**small monomeric GTPase (rab18a), Danio rerio**

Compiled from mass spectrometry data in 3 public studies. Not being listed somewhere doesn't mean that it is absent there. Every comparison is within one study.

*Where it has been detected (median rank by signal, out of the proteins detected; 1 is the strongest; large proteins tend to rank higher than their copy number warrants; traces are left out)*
- sperm | #2100 of 4700 (1 study)
- PAC2 cells | #2900 of 6400 (1 study)
- larval trunk | #4600 of 6800 (1 study)

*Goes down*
- day 28 (late stationary phase) vs day 4 (early exponential phase) — zebrafish PAC2 embryonic cell line cultured cells — 2.3-fold (n=3)
- day 18 (early stationary phase) vs day 7 (mid-exponential phase) — zebrafish PAC2 embryonic cell line cultured cells — 1.7-fold (n=3)